OSJNBa0068L06.8 OSJNBa0068L06.8 protein, Oryza sativa [A0A0P0W5Z0]

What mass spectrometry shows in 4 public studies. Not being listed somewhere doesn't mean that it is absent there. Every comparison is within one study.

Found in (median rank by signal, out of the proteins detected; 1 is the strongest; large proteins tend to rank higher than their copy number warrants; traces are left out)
seedling [#980 of 4200 (1 study)]
leaf [#2100 of 7800 (3 studies, 1500 to 4600)]

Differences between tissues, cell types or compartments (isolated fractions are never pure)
seed vs leaf — Oryza sativa — 11× lower (n=3)